## CTTNBP2NL, CTTNBP2 N-terminal like, Chlorocebus sabaeus

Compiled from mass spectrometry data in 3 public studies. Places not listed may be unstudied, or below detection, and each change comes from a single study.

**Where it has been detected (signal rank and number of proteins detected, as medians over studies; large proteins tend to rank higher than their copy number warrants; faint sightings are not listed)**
- Vero E6 cells; no. 2000 of 5100 (2 studies, 1500 to 2500)
- Vero E6 cells (Chlorocebus sabaeus with Severe acute respiratory syndrome coronavirus 2); no. 2200 of 5200 (2 studies, 2200 to 2300)
- COS-7 cells; no. 3700 of 7900 (1 study)